Atg4d, Cysteine protease ATG4D, Mus musculus [Q8BGV9]

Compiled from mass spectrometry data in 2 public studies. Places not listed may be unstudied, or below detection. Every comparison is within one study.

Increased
- HDAC1 knockout vs wild type, under classical Th2 polarisation — in vitro polarised CD4+ T cells from spleen and lymph nodes of mice — 1.4x (n=4)

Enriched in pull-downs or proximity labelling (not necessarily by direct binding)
- PSD95 intrabody-TurboID vs control TurboID, wild-type mice, 1 month — biotinylated proteins captured from hippocampal CA1 pyramidal neurons of mice — 4.4x (n=4)
- PSD95 intrabody-TurboID vs control TurboID — biotinylated proteins captured from hippocampal CA1 pyramidal neurons of mice — 3.3x (n=4)